OXR1 Oxidation resistance protein 1 in Macaca mulatta

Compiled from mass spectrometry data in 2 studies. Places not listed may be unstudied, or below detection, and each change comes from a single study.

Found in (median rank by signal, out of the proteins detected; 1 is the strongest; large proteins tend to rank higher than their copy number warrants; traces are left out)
- superior temporal gyrus [no. 620 of 6000 (1 study)]
- frontal pole [no. 660 of 6000 (1 study)]
- supramarginal gyrus [no. 680 of 6200 (1 study)]
- hippocampus [no. 780 of 5800 (1 study)]
- dorsolateral prefrontal cortex [no. 430 of 1100 (1 study)]
- entorhinal cortex [no. 480 of 1300 (1 study)]
- primary visual cortex [no. 510 of 1200 (1 study)]
- hypothalamus [no. 1400 of 6100 (1 study)]
- pituitary gland [no. 2200 of 7200 (1 study)]
- thyroid gland [no. 2100 of 5000 (1 study)]
- ovary [no. 2700 of 4400 (1 study)]
- fallopian tube [no. 3200 of 6400 (1 study)]
- liver [no. 3000 of 4900 (1 study)]
- stomach [no. 3800 of 6600 (1 study)]
- aortic arch [no. 3300 of 4800 (1 study)]
- adrenal gland [no. 4100 of 7100 (1 study)]
- lung [no. 4100 of 6200 (1 study)]
- spleen [no. 4400 of 6400 (1 study)]
- cecum [no. 4500 of 6500 (1 study)]